## PG 18:1_16:0

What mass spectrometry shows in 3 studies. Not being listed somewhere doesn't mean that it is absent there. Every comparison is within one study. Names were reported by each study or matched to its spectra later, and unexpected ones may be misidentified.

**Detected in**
- U2OS cells (Homo sapiens) — 1 study
- feces (Mus musculus) — 1 study
- CD8+ T cells (Mus musculus) — 1 study

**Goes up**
- serum of female C57BL/6J mice bearing subcutaneous tumors; low-fiber purified diet vs chow, both with anti-PD-1: 3.3x (n=8)

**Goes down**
- activated splenic naive CD8+ T cells from male C57BL/6J mice, cultured with anti-CD3, anti-CD28 and IL-2 for 24 h; G6pd knockout vs G6pd control: 2.3x (n=3)
- activated splenic CD8+ T cells from mice, cultured 24 h with anti-CD3, anti-CD28 and IL-2; Pgd knockout vs Pgd flox/flox control: 2.1x (n=3)
- human U2OS osteosarcoma cells expressing Dmr-PERK; dimerizer (8 h) vs untreated: 1.5x (n=3)